Title: TG 45:3

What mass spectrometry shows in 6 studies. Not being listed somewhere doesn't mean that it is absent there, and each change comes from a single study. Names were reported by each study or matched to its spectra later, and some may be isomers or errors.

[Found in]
  thyroid (Homo sapiens) — 1 study
  blood plasma (Homo sapiens) — 1 study
  ear skin (Mus musculus) — 1 study
  inguinal adipose tissue (Mus musculus) — 1 study
  perigonadal adipose tissue (Mus musculus) — 1 study
  liver (Mus musculus) — 1 study
  blood serum (Rattus norvegicus) — 1 study

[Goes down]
  repeated closed-head impacts vs sham, 4 h after [serum of adult male and female Sprague-Dawley rats]: 2.3-fold (n=11)